C41G7.9 – TspO/MBR family protein in Caenorhabditis elegans

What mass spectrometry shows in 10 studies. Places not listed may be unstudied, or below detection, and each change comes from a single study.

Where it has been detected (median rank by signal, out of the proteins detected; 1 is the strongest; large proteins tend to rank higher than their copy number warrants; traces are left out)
- dauer larva  #440 of 3100 (1 study)
- larva  #840 of 3300 (1 study)
- whole body  #1100 of 5100 (3 studies, 760 to 1600)
- whole organism  #1400 of 4100 (2 studies, 1100 to 1700)
- young adult  #1700 of 5200 (2 studies, 560 to 2900)

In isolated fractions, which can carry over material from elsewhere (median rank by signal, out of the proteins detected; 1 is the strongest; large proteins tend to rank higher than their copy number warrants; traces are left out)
- whole-animal lysate, soluble fraction  #920 of 4000 (1 study)

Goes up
- insoluble fraction of lysate from non-synchronized hsp-17 deletion Caenorhabditis elegans heated at 37 °C; added Sip1 vs no added chaperone: 2.6-fold (n=4)

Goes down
- whole L1 larvae of Caenorhabditis elegans lin-52(n771) mutants; UV-B (60 mJ/cm2, 6 h) vs mock treatment: 1.6-fold (n=5)
- whole daf-2(e1370) mutant Caenorhabditis elegans larvae; L3 larvae (exiting dauer) vs dauer larvae: 3.3-fold (n=3)
- soluble fraction of lysate from non-synchronized hsp-17 deletion Caenorhabditis elegans heated at 37 °C; added Sip1 vs no added chaperone: 2.3-fold (n=4)
- whole adult C. elegans worms; daf-2(e1370) vs wild type, both at day 15 of adulthood: 2-fold (n=4)